**Rhodotorula toruloides RHTO_01716 (Bifunctional dihydroflavonol 4-reductase/flavanone 4-reductase) [M7WUA7]**

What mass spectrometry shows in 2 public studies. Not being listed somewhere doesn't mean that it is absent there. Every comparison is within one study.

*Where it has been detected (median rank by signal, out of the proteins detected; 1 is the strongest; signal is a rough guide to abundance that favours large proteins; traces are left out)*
cultured cells [rank 1600 of 3000 (2 studies, 1200 to 2000)]

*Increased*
120 h stationary phase vs 48 h exponential phase, in Rhodotorula toruloides cells grown on xylose in batch bioreactors: 4-fold (n=3)
168 h late stationary phase vs 48 h exponential phase, in Rhodotorula toruloides cells grown on xylose in batch bioreactors: 5.6-fold (n=3)

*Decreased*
adapted strain with 20 mmol/L H2O2 (171 h) vs parental strain without H2O2 (168 h), both in late stationary phase, in Rhodotorula toruloides cells grown on xylose in batch bioreactors: 2-fold (n=3)